SPAC1705.02 – SERF-like protein C1705.02 in Schizosaccharomyces pombe

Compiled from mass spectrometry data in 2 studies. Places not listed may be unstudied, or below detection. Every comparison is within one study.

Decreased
phosphate-free medium for 8 h vs before starvation, in Schizosaccharomyces pombe whole-cell lysates: 6.8x
phosphate-free medium for 12 h vs before starvation, in Schizosaccharomyces pombe whole-cell lysates: 11x
phosphate-free medium for 24 h vs before starvation, in Schizosaccharomyces pombe whole-cell lysates: 23x
phosphate starvation for 12 h vs phosphate-replete medium, in culture medium of Schizosaccharomyces pombe cells grown in defined synthetic medium for 12 h: 3.9x (n=3)